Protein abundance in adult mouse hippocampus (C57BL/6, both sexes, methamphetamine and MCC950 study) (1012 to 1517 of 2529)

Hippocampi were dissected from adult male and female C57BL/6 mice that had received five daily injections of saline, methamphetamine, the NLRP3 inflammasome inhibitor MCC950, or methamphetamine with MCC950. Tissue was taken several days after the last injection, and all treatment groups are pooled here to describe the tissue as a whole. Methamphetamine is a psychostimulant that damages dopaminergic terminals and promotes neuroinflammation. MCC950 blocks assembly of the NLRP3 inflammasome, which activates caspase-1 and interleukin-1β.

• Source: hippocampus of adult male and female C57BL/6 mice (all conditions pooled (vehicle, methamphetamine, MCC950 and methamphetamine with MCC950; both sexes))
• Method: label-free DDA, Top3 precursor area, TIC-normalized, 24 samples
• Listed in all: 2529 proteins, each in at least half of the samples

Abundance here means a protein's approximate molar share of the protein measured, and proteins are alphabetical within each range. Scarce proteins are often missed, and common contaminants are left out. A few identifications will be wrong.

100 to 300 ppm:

| symbol | protein name |
| --- | --- |
| Acad8 | Isobutyryl-CoA dehydrogenase, mitochondrial |
| Acad9 | Complex I assembly factor ACAD9, mitochondrial |
| Actbl2 | Beta-actin-like protein 2 |
| Adcy9 | Adenylate cyclase type 9 |
| Ampd2 | AMP deaminase 2 |
| Apoa1 | Apolipoprotein A-I |
| Arpc5l | Actin-related protein 2/3 complex subunit 5-like protein |
| Atic | Bifunctional purine biosynthesis protein ATIC |
| Capn2 | Calpain-2 catalytic subunit |
| Cntnap1 | Contactin-associated protein 1 |
| Cttnbp2 | Cortactin-binding protein 2 |
| Cul5 | Cullin-5 |
| Dctn3 | Dynactin subunit 3 |
| Eif2s3x | Eukaryotic translation initiation factor 2 subunit 3, X-linked |
| Epdr1 | Mammalian ependymin-related protein 1 |
| Grhpr | Glyoxylate reductase/hydroxypyruvate reductase |
| Gsn | Gelsolin |
| Hcn1 | Potassium/sodium hyperpolarization-activated cyclic nucleotide-gated channel 1 |
| Hsd17b10 | 3-hydroxyacyl-CoA dehydrogenase type-2 |
| Kcna1 | Potassium voltage-gated channel subfamily A member 1 |
| Lingo1 | Leucine-rich repeat and immunoglobulin-like domain-containing nogo receptor-interacting protein 1 |
| Maob | Amine oxidase [flavin-containing] B |
| Map2k4 | Dual specificity mitogen-activated protein kinase kinase 4 |
| Msn | Moesin |
| Numbl | Numb-like protein |
| Ociad2 | OCIA domain-containing protein 2 |
| Paics | Bifunctional phosphoribosylaminoimidazole carboxylase/phosphoribosylaminoimidazole succinocarboxamide synthetase |
| Ppp1r9b | Neurabin-2 |
| Prkcsh | Glucosidase 2 subunit beta |
| Prpf19 | Pre-mRNA-processing factor 19 |
| Prxl2a | Peroxiredoxin-like 2A |
| Prxl2b | Prostamide/prostaglandin F synthase |
| Psmc6 | 26S proteasome regulatory subunit 10B |
| Rab18 | Ras-related protein Rab-18 |
| Rab3b | Ras-related protein Rab-3B |
| Rab5c | Ras-related protein Rab-5C |
| Rhot1 | Mitochondrial Rho GTPase 1 |
| Rpl14 | Large ribosomal subunit protein eL14 |
| Rpl38 | Large ribosomal subunit protein eL38 |
| Rpn1 | Dolichyl-diphosphooligosaccharide--protein glycosyltransferase subunit 1 |
| Rps14 | Small ribosomal subunit protein uS11 |
| Rps15a | Small ribosomal subunit protein uS8 |
| Sec23a | Protein transport protein Sec23A |
| Serbp1 | SERPINE1 mRNA-binding protein 1 |
| Serpinb6 | Serpin B6 |
| Sgta | Small glutamine-rich tetratricopeptide repeat-containing protein alpha |
| Srr | Serine racemase |
| Srsf1 | Serine/arginine-rich splicing factor 1 |
| Tbca | Tubulin-specific chaperone A |
| Tecr | Very-long-chain enoyl-CoA reductase |
| Tomm5 | Mitochondrial import receptor subunit TOM5 homolog |
| Tppp3 | Tubulin polymerization-promoting protein family member 3 |
| Tst | Thiosulfate sulfurtransferase |
| Unc13a | Protein unc-13 homolog A |

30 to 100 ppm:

| gene | protein name |
| --- | --- |
| Abcb7 | Iron-sulfur clusters transporter ABCB7, mitochondrial |
| Abhd12 | Lysophosphatidylserine lipase ABHD12 |
| Abi2 | Abl interactor 2 |
| Acadm | Medium-chain specific acyl-CoA dehydrogenase, mitochondrial |
| Acadsb | Short/branched chain specific acyl-CoA dehydrogenase, mitochondrial |
| Aco1 | Cytoplasmic aconitate hydratase |
| Acot2 | Acyl-coenzyme A thioesterase 2, mitochondrial |
| Acot9 | Acyl-coenzyme A thioesterase 9, mitochondrial |
| Acp1 | Low molecular weight phosphotyrosine protein phosphatase |
| Acsf2 | Medium-chain acyl-CoA ligase ACSF2, mitochondrial |
| Actr1b | Beta-centractin |
| Acyp1 | Acylphosphatase-1 |
| Adam11 | Disintegrin and metalloproteinase domain-containing protein 11 |
| Adam23 | Disintegrin and metalloproteinase domain-containing protein 23 |
| Adsl | Adenylosuccinate lyase |
| Aimp2 | Aminoacyl tRNA synthase complex-interacting multifunctional protein 2 |
| Ak5 | Adenylate kinase isoenzyme 5 |
| Akap7 | A-kinase anchor protein 7 isoform gamma |
| Akr7a2 | Aflatoxin B1 aldehyde reductase member 2 |
| Akt3 | RAC-gamma serine/threonine-protein kinase |
| Aldh1a1 | Aldehyde dehydrogenase 1A1 |
| Aldh1b1 | Aldehyde dehydrogenase X, mitochondrial |
| Aldh3a2 | Aldehyde dehydrogenase family 3 member A2 |
| Aldh4a1 | Delta-1-pyrroline-5-carboxylate dehydrogenase, mitochondrial |
| Aldh9a1 | 4-trimethylaminobutyraldehyde dehydrogenase |
| Alg2 | Alpha-1,3/1,6-mannosyltransferase ALG2 |
| Anks1b | Ankyrin repeat and sterile alpha motif domain-containing protein 1B |
| Anxa11 | Annexin A11 |
| Ap3s1 | AP-3 complex subunit sigma-1 |
| Appl1 | DCC-interacting protein 13-alpha |
| Aqp4 | Aquaporin-4 |
| Arf4 | ADP-ribosylation factor 4 |
| Arf6 | ADP-ribosylation factor 6 |
| Arfip2 | Arfaptin-2 |
| Arhgap44 | Rho GTPase-activating protein 44 |
| Arhgef7 | Rho guanine nucleotide exchange factor 7 |
| Arl6ip5 | PRA1 family protein 3 |
| Armcx3 | Armadillo repeat-containing X-linked protein 3 |
| Arsb | Arylsulfatase B |
| Asap2 | Arf-GAP with SH3 domain, ANK repeat and PH domain-containing protein 2 |
| Atad3a | ATPase family AAA domain-containing protein 3A |
| Atcay | Caytaxin |
| Atox1 | Copper transport protein ATOX1 |
| Atp1b3 | Sodium/potassium-transporting ATPase subunit beta-3 |
| Atp5mg | ATP synthase F(0) complex subunit g, mitochondrial |
| Atp6ap1 | V-type proton ATPase subunit S1 |
| Atxn10 | Ataxin-10 |
| Bcap31 | B-cell receptor-associated protein 31 |
| Bcas1 | Breast carcinoma-amplified sequence 1 homolog |
| Bcat1 | Branched-chain-amino-acid aminotransferase, cytosolic |
| Blmh | Bleomycin hydrolase |
| Blvra | Biliverdin reductase A |
| Brsk1 | Serine/threonine-protein kinase BRSK1 |
| Btbd8 | BTB/POZ domain-containing protein 8 |
| Btf3l4 | Transcription factor BTF3 homolog 4 |
| C1qbp | Complement component 1 Q subcomponent-binding protein, mitochondrial |
| C2cd2l | Phospholipid transfer protein C2CD2L |
| Cacna1e | Voltage-dependent R-type calcium channel subunit alpha-1E |
| Cacnb1 | Voltage-dependent L-type calcium channel subunit beta-1 |
| Cacybp | Calcyclin-binding protein |
| Camk4 | Calcium/calmodulin-dependent protein kinase type IV |
| Caprin1 | Caprin-1 |
| Cbr3 | Carbonyl reductase [NADPH] 3 |
| Ccar2 | Cell cycle and apoptosis regulator protein 2 |
| Ccsap | Centriole, cilia and spindle-associated protein |
| Cd200 | OX-2 membrane glycoprotein |
| Cd82 | CD82 antigen |
| Cd9 | CD9 antigen |
| Cdh2 | Cadherin-2 |
| Cdip1 | Cell death-inducing p53-target protein 1 |
| Cdipt | CDP-diacylglycerol--inositol 3-phosphatidyltransferase |
| Celf2 | CUGBP Elav-like family member 2 |
| Chmp4b | Charged multivesicular body protein 4b |
| Chmp5 | Charged multivesicular body protein 5 |
| Clic4 | Chloride intracellular channel protein 4 |
| Clip1 | CAP-Gly domain-containing linker protein 1 |
| Clpp | ATP-dependent Clp protease proteolytic subunit, mitochondrial |
| Clybl | Citramalyl-CoA lyase, mitochondrial |
| Cmas | N-acylneuraminate cytidylyltransferase |
| Cnksr2 | Connector enhancer of kinase suppressor of ras 2 |
| Cnr1 | Cannabinoid receptor 1 |
| Cntnap2 | Contactin-associated protein-like 2 |
| Copb1 | Coatomer subunit beta |
| Copb2 | Coatomer subunit beta' |
| Cops3 | COP9 signalosome complex subunit 3 |
| Cops5 | COP9 signalosome complex subunit 5 |
| Cops6 | COP9 signalosome complex subunit 6 |
| Cops7a | COP9 signalosome complex subunit 7a |
| Coq7 | NADPH-dependent 3-demethoxyubiquinone 3-hydroxylase, mitochondrial |
| Coq9 | Ubiquinone biosynthesis protein COQ9, mitochondrial |
| Coro7 | Coronin-7 |
| Cpne4 | Copine-4 |
| Crip2 | Cysteine-rich protein 2 |
| Cryab | Alpha-crystallin B chain |
| Cse1l | Exportin-2 |
| Csnk2b | Casein kinase II subunit beta |
| Cst3 | Cystatin-C |
| Ctsb | Cathepsin B |
| Cul2 | Cullin-2 |
| Cygb | Cytoglobin |
| Cyria | CYFIP-related Rac1 interactor A |
| Dbt | Lipoamide acyltransferase component of branched-chain alpha-keto acid dehydrogenase complex, mitochondrial |
| Dgkb | Diacylglycerol kinase beta |
| Dgkg | Diacylglycerol kinase gamma |
| Dhx9 | ATP-dependent RNA helicase A |
| Dlg1 | Disks large homolog 1 |
| Dmwd | Dystrophia myotonica WD repeat-containing protein |
| Dnaja1 | DnaJ homolog subfamily A member 1 |
| Dnajc11 | DnaJ homolog subfamily C member 11 |
| Dpp3 | Dipeptidyl peptidase 3 |
| Dtd1 | D-aminoacyl-tRNA deacylase 1 |
| Dusp3 | Dual specificity protein phosphatase 3 |
| Dync1i1 | Cytoplasmic dynein 1 intermediate chain 1 |
| Dynlrb1 | Dynein light chain roadblock-type 1 |
| Eci1 | Enoyl-CoA delta isomerase 1, mitochondrial |
| Ehd1 | EH domain-containing protein 1 |
| Eif2s1 | Eukaryotic translation initiation factor 2 subunit 1 |
| Eif2s2 | Eukaryotic translation initiation factor 2 subunit 2 |
| Eif3a | Eukaryotic translation initiation factor 3 subunit A |
| Eif3c | Eukaryotic translation initiation factor 3 subunit C |
| Eif3h | Eukaryotic translation initiation factor 3 subunit H |
| Eif3j2 | Eukaryotic translation initiation factor 3 subunit J-B |
| Eif3l | Eukaryotic translation initiation factor 3 subunit L |
| Eif4a3 | Eukaryotic initiation factor 4A-III |
| Eif4g1 | Eukaryotic translation initiation factor 4 gamma 1 |
| Eif5 | Eukaryotic translation initiation factor 5 |
| Elavl4 | ELAV-like protein 4 |
| Elmo2 | Engulfment and cell motility protein 2 |
| Endod1 | Endonuclease domain-containing 1 protein |
| Epm2aip1 | EPM2A-interacting protein 1 |
| Epn2 | Epsin-2 |
| Eprs1 | Bifunctional glutamate/proline--tRNA ligase |
| Eps15l1 | Epidermal growth factor receptor substrate 15-like 1 |
| Erlin2 | Erlin-2 |
| Ermn | Ermin |
| Erp29 | Endoplasmic reticulum resident protein 29 |
| Etf1 | Eukaryotic peptide chain release factor subunit 1 |
| Exoc2 | Exocyst complex component 2 |
| Exoc7 | Exocyst complex component 7 |
| Exoc8 | Exocyst complex component 8 |
| Faah | Fatty-acid amide hydrolase 1 |
| Fabp7 | Fatty acid-binding protein, brain |
| Fahd2a | Oxaloacetate tautomerase Fahd2a, mitochondrial |
| Fam162a | Protein FAM162A |
| Farsa | Phenylalanine--tRNA ligase alpha subunit |
| Fbxo2 | F-box only protein 2 |
| Fbxo41 | F-box only protein 41 |
| Fech | Ferrochelatase, mitochondrial |
| Fhl1 | Four and a half LIM domains protein 1 |
| Fis1 | Mitochondrial fission 1 protein |
| Fkbp2 | Peptidyl-prolyl cis-trans isomerase FKBP2 |
| Fubp1 | Far upstream element-binding protein 1 |
| G3bp2 | Ras GTPase-activating protein-binding protein 2 |
| G6pdx | Glucose-6-phosphate 1-dehydrogenase X |
| Gabbr2 | Gamma-aminobutyric acid type B receptor subunit 2 |
| Gas7 | Growth arrest-specific protein 7 |
| Gdpd1 | Lysophospholipase D GDPD1 |
| Gja1 | Gap junction alpha-1 protein |
| Glrx3 | Glutaredoxin-3 |
| Gltp | Glycolipid transfer protein |
| Gmps | GMP synthase [glutamine-hydrolyzing] |
| Gnas | Guanine nucleotide-binding protein G(s) subunit alpha isoforms short |
| Gnl1 | Guanine nucleotide-binding protein-like 1 |
| Gpc1 | Glypican-1 |
| Gria3 | Glutamate receptor 3 |
| Gripap1 | GRIP1-associated protein 1 |
| Grm3 | Metabotropic glutamate receptor 3 |
| Grm7 | Metabotropic glutamate receptor 7 |
| Gspt1 | Eukaryotic peptide chain release factor GTP-binding subunit ERF3A |
| Gsr | Glutathione reductase, mitochondrial |
| Gstz1 | Maleylacetoacetate isomerase |
| H1-2 | Histone H1.2 |
| H2ac20 | Histone H2A type 2-C |
| Hacd3 | Very-long-chain (3R)-3-hydroxyacyl-CoA dehydratase 3 |
| Hdgfl3 | Hepatoma-derived growth factor-related protein 3 |
| Hexb | Beta-hexosaminidase subunit beta |
| Hibadh | 3-hydroxyisobutyrate dehydrogenase, mitochondrial |
| Hint2 | Adenosine 5'-monophosphoramidase HINT2 |
| Hnrnpa1 | Heterogeneous nuclear ribonucleoprotein A1 |
| Hnrnpul2 | Heterogeneous nuclear ribonucleoprotein U-like protein 2 |
| Homer1 | Homer protein homolog 1 |
| Hpcal1 | Hippocalcin-like protein 1 |
| Hsd17b12 | Very-long-chain 3-oxoacyl-CoA reductase |
| Hsd17b4 | Peroxisomal multifunctional enzyme type 2 |
| Hsd17b8 | (3R)-3-hydroxyacyl-CoA dehydrogenase |
| Hspa1a | Heat shock 70 kDa protein 1A |
| Htt | Huntingtin |
| Hycc2 | Hyccin 2 |
| Inpp1 | Inositol polyphosphate 1-phosphatase |
| Ipo7 | Importin-7 |
| Iqgap2 | Ras GTPase-activating-like protein IQGAP2 |
| Ist1 | IST1 homolog |
| Isyna1 | Inositol-3-phosphate synthase 1 |
| Itpa | Inosine triphosphate pyrophosphatase |
| Itpr1 | Inositol 1,4,5-trisphosphate-gated calcium channel ITPR1 |
| Jam3 | Junctional adhesion molecule C |
| Kalrn | Kalirin |
| Kcnma1 | Calcium-activated potassium channel subunit alpha-1 |
| Kif1a | Kinesin-like protein KIF1A |
| Kif5b | Kinesin-1 heavy chain |
| Lgalsl | Galectin-related protein |
| Lin7c | Protein lin-7 homolog C |
| Lrpap1 | Alpha-2-macroglobulin receptor-associated protein |
| Lrrc57 | Leucine-rich repeat-containing protein 57 |
| Lrrc59 | Leucine-rich repeat-containing protein 59 |
| Lxn | Latexin |
| Macrod1 | ADP-ribose glycohydrolase MACROD1 |
| Map1lc3a | Microtubule-associated protein 1 light chain 3 alpha |
| Map6d1 | MAP6 domain-containing protein 1 |
| Mapk8ip3 | C-Jun-amino-terminal kinase-interacting protein 3 |
| Mapre1 | Microtubule-associated protein RP/EB family member 1 |
| Mark2 | Serine/threonine-protein kinase MARK2 |
| Mat2a | S-adenosylmethionine synthase isoform type-2 |
| Mff | Mitochondrial fission factor |
| Mfn2 | Mitofusin-2 |
| Mgll | Monoglyceride lipase |
| Micos13 | MICOS complex subunit MIC13 |
| Micu3 | Calcium uptake protein 3, mitochondrial |
| Mpi | Mannose-6-phosphate isomerase |
| Mpp3 | MAGUK p55 subfamily member 3 |
| Mpst | 3-mercaptopyruvate sulfurtransferase |
| Mrpl12 | Large ribosomal subunit protein bL12m |
| Mtch1 | Mitochondrial carrier homolog 1 |
| Mtfp1 | Mitochondrial fission process protein 1 |
| Mtnd4 | NADH-ubiquinone oxidoreductase chain 4 |
| Mtnd5 | NADH-ubiquinone oxidoreductase chain 5 |
| Mtx1 | Metaxin-1 |
| Mtx2 | Metaxin-2 |
| Myl12b | Myosin regulatory light chain 12B |
| Myo18a | Unconventional myosin-XVIIIa |
| Naca | Nascent polypeptide-associated complex subunit alpha, muscle-specific form |
| Nae1 | NEDD8-activating enzyme E1 regulatory subunit |
| Nap1l4 | Nucleosome assembly protein 1-like 4 |
| Naxd | ATP-dependent (S)-NAD(P)H-hydrate dehydratase |
| Nceh1 | Neutral cholesterol ester hydrolase 1 |
| Ndrg1 | Protein NDRG1 |
| Ndrg3 | Protein NDRG3 |
| Ndrg4 | Protein NDRG4 |
| Ndufab1 | Acyl carrier protein, mitochondrial |
| Ndufb6 | NADH dehydrogenase [ubiquinone] 1 beta subcomplex subunit 6 |
| Ndufb7 | NADH dehydrogenase [ubiquinone] 1 beta subcomplex subunit 7 |
| Ndufb9 | NADH dehydrogenase [ubiquinone] 1 beta subcomplex subunit 9 |
| Necab2 | N-terminal EF-hand calcium-binding protein 2 |
| Nedd8 | Ubiquitin-like protein NEDD8 |
| Negr1 | Neuronal growth regulator 1 |
| Nfs1 | Cysteine desulfurase |
| Nlgn3 | Neuroligin-3 |
| Nrxn3 | Neurexin-3 |
| Ntrk2 | BDNF/NT-3 growth factors receptor |
| Nudt3 | Diphosphoinositol polyphosphate phosphohydrolase 1 |
| Oat | Ornithine aminotransferase, mitochondrial |
| Ociad1 | OCIA domain-containing protein 1 |
| Pacsin2 | Protein kinase C and casein kinase substrate in neurons protein 2 |
| Pak3 | Serine/threonine-protein kinase PAK 3 |
| Pakap | PALM2-AKAP2 fusion protein |
| Pcyox1 | Prenylcysteine oxidase 1 |
| Pcyt2 | Ethanolamine-phosphate cytidylyltransferase |
| Pdap1 | 28 kDa heat- and acid-stable phosphoprotein |
| Pdcd5 | Programmed cell death protein 5 |
| Pdcd6 | Programmed cell death protein 6 |
| Pde1b | Dual specificity calcium/calmodulin-dependent 3',5'-cyclic nucleotide phosphodiesterase 1B |
| Pdia6 | Protein disulfide-isomerase A6 |
| Pdk2 | [Pyruvate dehydrogenase (acetyl-transferring)] kinase isozyme 2, mitochondrial |
| Pdk3 | [Pyruvate dehydrogenase (acetyl-transferring)] kinase isozyme 3, mitochondrial |
| Pfdn2 | Prefoldin subunit 2 |
| Picalm | Phosphatidylinositol-binding clathrin assembly protein |
| Pip4k2c | Phosphatidylinositol 5-phosphate 4-kinase type-2 gamma |
| Pitpnm1 | Membrane-associated phosphatidylinositol transfer protein 1 |
| Plaa | Phospholipase A-2-activating protein |
| Pld3 | 5'-3' exonuclease PLD3 |
| Plpp3 | Phospholipid phosphatase 3 |
| Plxna1 | Plexin-A1 |
| Pmm1 | Phosphomannomutase 1 |
| Ppfia2 | Liprin-alpha-2 |
| Ppif | Peptidyl-prolyl cis-trans isomerase F, mitochondrial |
| Ppm1a | Protein phosphatase 1A |
| Ppm1h | Protein phosphatase 1H |
| Ppme1 | Protein phosphatase methylesterase 1 |
| Ppp1ca | Serine/threonine-protein phosphatase PP1-alpha catalytic subunit |
| Ppp1cc | Serine/threonine-protein phosphatase PP1-gamma catalytic subunit |
| Ppp1r1a | Protein phosphatase 1 regulatory subunit 1A |
| Prep | Prolyl endopeptidase |
| Prkacb | cAMP-dependent protein kinase catalytic subunit beta |
| Prmt1 | Protein arginine N-methyltransferase 1 |
| Prrt1 | Proline-rich transmembrane protein 1 |
| Psmb3 | Proteasome subunit beta type-3 |
| Psmc3 | 26S proteasome regulatory subunit 6A |
| Psmd12 | 26S proteasome non-ATPase regulatory subunit 12 |
| Psmd4 | 26S proteasome non-ATPase regulatory subunit 4 |
| Psmd6 | 26S proteasome non-ATPase regulatory subunit 6 |
| Psmd8 | 26S proteasome non-ATPase regulatory subunit 8 |
| Pspc1 | Paraspeckle component 1 |
| Psph | Phosphoserine phosphatase |
| Ptbp2 | Polypyrimidine tract-binding protein 2 |
| Ptma | Prothymosin alpha |
| Ptpra | Receptor-type tyrosine-protein phosphatase alpha |
| Ptprd | Receptor-type tyrosine-protein phosphatase delta |
| Pvalb | Parvalbumin alpha |
| Pycr2 | Pyrroline-5-carboxylate reductase 2 |
| Rab12 | Ras-related protein Rab-12 |
| Rab1b | Ras-related protein Rab-1B |
| Rab21 | Ras-related protein Rab-21 |
| Rab39b | Ras-related protein Rab-39B |
| Rab3gap1 | Rab3 GTPase-activating protein catalytic subunit |
| Rab3gap2 | Rab3 GTPase-activating protein non-catalytic subunit |
| Rab4a | Ras-related protein Rab-4A |
| Rab5b | Ras-related protein Rab-5B |
| Rab6a | Ras-related protein Rab-6A |
| Rab8a | Ras-related protein Rab-8A |
| Rab8b | Ras-related protein Rab-8B |
| Rabggta | Geranylgeranyl transferase type-2 subunit alpha |
| Rangap1 | Ran GTPase-activating protein 1 |
| Rap1gap | Rap1 GTPase-activating protein 1 |
| Rap2a | Ras-related protein Rap-2a |
| Rapgef4 | Rap guanine nucleotide exchange factor 4 |
| Rbmx | RNA-binding motif protein, X chromosome |
| Rdx | Radixin |
| Relch | RAB11-binding protein RELCH |
| Rgs7 | Regulator of G-protein signaling 7 |
| Rhog | Rho-related GTP-binding protein RhoG |
| Rims1 | Regulating synaptic membrane exocytosis protein 1 |
| Rnh1 | Ribonuclease inhibitor |
| Rnpep | Aminopeptidase B |
| Rpl10 | Large ribosomal subunit protein uL16 |
| Rpl13a | Large ribosomal subunit protein uL13 |
| Rpl17 | Large ribosomal subunit protein uL22 |
| Rpl19 | Large ribosomal subunit protein eL19 |
| Rpl22 | Large ribosomal subunit protein eL22 |
| Rpl23 | Large ribosomal subunit protein uL14 |
| Rpl24 | Large ribosomal subunit protein eL24 |
| Rpl27 | Large ribosomal subunit protein eL27 |
| Rpl27a | Large ribosomal subunit protein uL15 |
| Rpl28 | Large ribosomal subunit protein eL28 |
| Rpl30 | Large ribosomal subunit protein eL30 |
| Rpl32 | Large ribosomal subunit protein eL32 |
| Rpl35 | Large ribosomal subunit protein uL29 |
| Rpl9 | Large ribosomal subunit protein uL6 |
| Rps10 | Small ribosomal subunit protein eS10 |
| Rps12 | Small ribosomal subunit protein eS12 |
| Rps17 | Small ribosomal subunit protein eS17 |
| Rps21 | Small ribosomal subunit protein eS21 |
| Rps23 | Small ribosomal subunit protein uS12 |
| Rps25 | Small ribosomal subunit protein eS25 |
| Rps26 | Small ribosomal subunit protein eS26 |
| Rps27 | Small ribosomal subunit protein eS27 |
| Rps28 | Small ribosomal subunit protein eS28 |
| Rras2 | Ras-related protein R-Ras2 |
| Ruvbl1 | RuvB-like 1 |
| Sacm1l | Phosphatidylinositol-3-phosphatase SAC1 |
| Sae1 | SUMO-activating enzyme subunit 1 |
| Sar1a | Small COPII coat GTPase SAR1A |
| Sccpdh | Saccharopine dehydrogenase-like oxidoreductase |
| Scn1b | Sodium channel regulatory subunit beta-1 |
| Scp2 | Sterol carrier protein 2 |
| Sdhc | Succinate dehydrogenase cytochrome b560 subunit, mitochondrial |
| Sdhd | Succinate dehydrogenase [ubiquinone] cytochrome b small subunit, mitochondrial |
| Sec14l2 | SEC14-like protein 2 |
| Sec22b | Vesicle-trafficking protein SEC22b |
| Sec31a | Protein transport protein Sec31A |
| Septin4 | Septin-4 |
| Set | Protein SET |
| Sfxn1 | Sideroflexin-1 |
| Sh3bgrl | Adapter Sh3bgrl |
| Shisa6 | Protein shisa-6 |
| Slc25a1 | Tricarboxylate transport protein, mitochondrial |
| Slc25a18 | Mitochondrial glutamate carrier 2 |
| Slc25a46 | Mitochondrial outer membrane protein SLC25A46 |
| Slc25a51 | Mitochondrial nicotinamide adenine dinucleotide transporter SLC25A51 |
| Slc30a3 | Probable proton-coupled zinc antiporter SLC30A3 |
| Slc44a1 | Choline transporter-like protein 1 |
| Slc6a7 | Sodium-dependent proline transporter |
| Slc7a10 | Asc-type amino acid transporter 1 |
| Slc7a8 | Large neutral amino acids transporter small subunit 2 |
| Slk | STE20-like serine/threonine-protein kinase |
| Smap1 | Stromal membrane-associated protein 1 |
| Sms | Spermine synthase |
| Sncg | Gamma-synuclein |
| Snph | Syntaphilin |
| Snrpb2 | U2 small nuclear ribonucleoprotein B'' |
| Snrpd2 | Small nuclear ribonucleoprotein Sm D2 |
| Snta1 | Alpha-1-syntrophin |
| Snx27 | Sorting nexin-27 |
| Snx3 | Sorting nexin-3 |
| Snx6 | Sorting nexin-6 |
| Sptb | Spectrin beta chain, erythrocytic |
| Src | Proto-oncogene tyrosine-protein kinase Src |
| Srsf2 | Serine/arginine-rich splicing factor 2 |
| Srsf3 | Serine/arginine-rich splicing factor 3 |
| Ssb | Lupus La protein homolog |
| Stam | Signal transducing adapter molecule 1 |
| Stk39 | STE20/SPS1-related proline-alanine-rich protein kinase |
| Strn3 | Striatin-3 |
| Strn4 | Striatin-4 |
| Stxbp5 | Syntaxin-binding protein 5 |
| Sub1 | Activated RNA polymerase II transcriptional coactivator p15 |
| Sumo3 | Small ubiquitin-related modifier 3 |
| Syngap1 | Ras/Rap GTPase-activating protein SynGAP |
| Synpo | Synaptopodin |
| Synpr | Synaptoporin |
| Syt7 | Synaptotagmin-7 |
| Tardbp | TAR DNA-binding protein 43 |
| Tbc1d24 | TBC1 domain family member 24 |
| Tfrc | Transferrin receptor protein 1 |
| Timm10 | Mitochondrial import inner membrane translocase subunit Tim10 |
| Timm13 | Mitochondrial import inner membrane translocase subunit Tim13 |
| Timm44 | Mitochondrial import inner membrane translocase subunit TIM44 |
| Timm50 | Mitochondrial import inner membrane translocase subunit TIM50 |
| Timm8a1 | Mitochondrial import inner membrane translocase subunit Tim8 A |
| Tmed10 | Transmembrane emp24 domain-containing protein 10 |
| Tmed2 | Transmembrane emp24 domain-containing protein 2 |
| Tmem65 | Transmembrane protein 65 |
| Tmx2 | Thioredoxin-related transmembrane protein 2 |
| Tnc | Tenascin |
| Tom1l2 | TOM1-like protein 2 |
| Tomm40 | Mitochondrial import receptor subunit TOM40 homolog |
| Tprg1l | Tumor protein p63-regulated gene 1-like protein |
| Trap1 | Heat shock protein 75 kDa, mitochondrial |
| Trappc3 | Trafficking protein particle complex subunit 3 |
| Trim28 | Transcription intermediary factor 1-beta |
| Trio | Triple functional domain protein |
| Tspan2 | Tetraspanin-2 |
| Tspan7 | Tetraspanin-7 |
| Tsr2 | Pre-rRNA-processing protein TSR2 homolog |
| Ttr | Transthyretin |
| Tubal3 | Tubulin alpha chain-like 3 |
| Twf2 | Twinfilin-2 |
| Txnl1 | Thioredoxin-like protein 1 |
| Txnrd1 | Thioredoxin reductase 1, cytoplasmic |
| Uba2 | SUMO-activating enzyme subunit 2 |
| Uba3 | NEDD8-activating enzyme E1 catalytic subunit |
| Ube2d3 | Ubiquitin-conjugating enzyme E2 D3 |
| Ube2i | SUMO-conjugating enzyme UBC9 |
| Ube2k | Ubiquitin-conjugating enzyme E2 K |
| Ube2l3 | Ubiquitin-conjugating enzyme E2 L3 |
| Ube2o | (E3-independent) E2 ubiquitin-conjugating enzyme UBE2O |
| Ube2z | Ubiquitin-conjugating enzyme E2 Z |
| Ubl4a | Ubiquitin-like protein 4A |
| Uchl3 | Ubiquitin carboxyl-terminal hydrolase isozyme L3 |
| Uqcr10 | Cytochrome b-c1 complex subunit 9 |
| Usp14 | Ubiquitin carboxyl-terminal hydrolase 14 |
| Usp7 | Ubiquitin carboxyl-terminal hydrolase 7 |
| Vars1 | Valine--tRNA ligase |
| Vat1 | Synaptic vesicle membrane protein VAT-1 homolog |
| Vbp1 | Prefoldin subunit 3 |
| Vcan | Versican core protein |
| Vps13c | Intermembrane lipid transfer protein VPS13C |
| Wars1 | Tryptophan--tRNA ligase, cytoplasmic |
| Wasl | Actin nucleation-promoting factor WASL |
| Wdr13 | WD repeat-containing protein 13 |
| Xpo7 | Exportin-7 |
| Ykt6 | Synaptobrevin homolog YKT6 |
| Zc2hc1a | Zinc finger C2HC domain-containing protein 1A |